Title: Macaca fascicularis A0A2K5VC32 NADP-dependent oxidoreductase domain-containing protein

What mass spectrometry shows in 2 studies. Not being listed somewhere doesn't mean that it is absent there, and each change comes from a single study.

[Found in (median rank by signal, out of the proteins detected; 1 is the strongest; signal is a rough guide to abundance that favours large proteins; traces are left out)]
spinal cord	#190 of 5200 (1 study)
cerebral cortex	#610 of 5300 (1 study)
liver	#2900 of 4300 (1 study)